Title: SCO7417 Putative cytochrome P450-family protein in Streptomyces coelicolor

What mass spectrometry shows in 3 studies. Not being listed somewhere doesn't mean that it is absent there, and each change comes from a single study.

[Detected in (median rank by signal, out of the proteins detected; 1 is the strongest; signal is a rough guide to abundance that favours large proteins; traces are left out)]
- cultured cells; rank 470 of 1800 (3 studies, 160 to 830)

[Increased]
- mycelium of Streptomyces coelicolor M1152 from batch fermentations vs mycelium of Streptomyces coelicolor M145 from batch fermentations; M1152 vs M145 at 33 h after inoculation: 2.8× (n=3)

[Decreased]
- mycelium of Streptomyces coelicolor M1152 from batch fermentations; 65 h vs 33 h after inoculation (after vs before phosphate depletion): 3× (n=3)